Galk2 (N-acetylgalactosamine kinase), Rattus norvegicus [Q5XIG6]

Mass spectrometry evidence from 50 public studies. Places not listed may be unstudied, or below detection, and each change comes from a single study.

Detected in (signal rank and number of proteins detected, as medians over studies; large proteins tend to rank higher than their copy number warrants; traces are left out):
- kidney | #980 of 4000 (6 studies, 640 to 1400)
- NR8383 cells | #1300 of 6000 (1 study)
- spleen | #860 of 2600 (1 study)
- urine | #770 of 1900 (1 study)
- submandibular gland | #1300 of 4700 (1 study)
- cultured neuronal cells | #1800 of 6300 (1 study)
- lung | #1700 of 5100 (3 studies, 1200 to 2000)
- thymus | #1500 of 3800 (1 study)
- bone marrow mesenchymal stromal cells | #2000 of 7300 (1 study)
- neurointermediate lobe of pituitary | #2200 of 7400 (2 studies, 2000 to 2500)
- kidney tubules | #2000 of 5900 (1 study)
- colon | #1200 of 1800 (1 study)
- PC12 cells | #1500 of 2900 (2 studies, 940 to 2000)
- right atrium | #2100 of 5700 (1 study)
- ovary | #1500 of 2400 (1 study)
- prostate | #1900 of 3900 (1 study)
- INS-1E cells | #3200 of 10000 (1 study)
- Sertoli cells | #2200 of 4400 (1 study)
- left atrium | #2500 of 5600 (1 study)
- INS-1 832/13 cells | #1900 of 3200 (1 study)
- liver | #2000 of 3500 (9 studies, middle half 1300 to 2300)
- cardiomyocyte-neuron co-culture | #1700 of 2500 (1 study)
- spermatocytes | #2200 of 4300 (1 study)
- right ventricle | #2500 of 5300 (1 study)
- spermatids | #2200 of 4200 (1 study)
- left ventricle | #2500 of 5400 (1 study)
- trigeminal ganglion | #2600 of 4800 (1 study)
- heart | #2500 of 4500 (6 studies, 2200 to 3900)
- cardiomyocytes | #2900 of 5500 (1 study)
- glomerulus | #3100 of 6200 (1 study)
- lateral septum | #2500 of 3800 (1 study)
- skeletal muscle | #2400 of 3400 (1 study)
- cerebellar white matter | #3100 of 4900 (1 study)
- testis | #2900 of 4200 (2 studies, 1900 to 3900)
- cerebellum molecular layer | #3200 of 5100 (1 study)
- INS-1 cells | #3300 of 5000 (1 study)
- spinal cord | #3800 of 6200 (3 studies, 3200 to 4000)
- hippocampus | #4800 of 8500 (2 studies)
- frontal cortex | #4500 of 6700 (1 study)

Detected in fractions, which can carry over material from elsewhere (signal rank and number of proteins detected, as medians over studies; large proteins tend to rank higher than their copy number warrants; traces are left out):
- liver, microsomes | #1100 of 5400 (1 study)
- INS-1E cells, cytoplasm | #1400 of 6800 (1 study)

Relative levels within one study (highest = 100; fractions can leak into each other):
- kidney 100, spleen 57, lung 35, liver 31, down to brain 10
- kidney 100, lung 37, skeletal muscle 25, testis 13
- fractions of INS-1E cells: cytoplasm 100, whole 26, membranes 1, nucleus 1

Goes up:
- 3 days of differentiation vs undifferentiated myoblasts — membrane-enriched fraction of rat L6 myoblast cell line differentiated into myotubes — 1.4-fold (n=3)
- 7-day myotubes vs undifferentiated myoblasts — membrane-enriched fraction of rat L6 myoblast cell line differentiated into myotubes — 2-fold (n=3)

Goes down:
- bile acid diet (1% w/w, 10 days) vs control diet — colonic epithelial cells isolated from male Wistar Munich rats — 1.4-fold (n=5)

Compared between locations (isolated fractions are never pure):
- cytoplasm vs total lysate — Rattus norvegicus INS-1E cells — 2.7-fold higher (n=3)
- membrane fraction vs total lysate — Rattus norvegicus INS-1E cells — 21-fold lower (n=3)
- nucleus vs total lysate — Rattus norvegicus INS-1E cells — 24-fold lower (n=3)
- kidney vs lung — Rattus norvegicus — 3.2-fold higher (n=8, technical repeats)
- tubules vs glomeruli, after ex vivo perifusion — Rattus norvegicus — 2.5-fold higher (n=3)
- liver vs brain — Rattus norvegicus — 3.1-fold higher (n=8, technical repeats)
- lung vs kidney — Rattus norvegicus — 2.9-fold lower (n=4)
- leg muscle vs kidney — Rattus norvegicus — 3.4-fold lower (n=4)
- testis vs liver, both fresh frozen — Rattus norvegicus — 2.2-fold lower (n=4)
- testis vs kidney — Rattus norvegicus — 7.2-fold lower (n=4)